# LOC101081808 (Cytochrome c oxidase subunit 5A, mitochondrial) in Felis catus [A0A5F5Y4I7]

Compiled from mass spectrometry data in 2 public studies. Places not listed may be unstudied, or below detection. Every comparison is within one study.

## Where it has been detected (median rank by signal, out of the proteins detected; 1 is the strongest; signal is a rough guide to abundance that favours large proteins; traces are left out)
- skeletal muscle	rank 40 of 2100 (1 study)
- oocytes	rank 290 of 3200 (1 study)
- connective tissue	rank 440 of 1800 (1 study)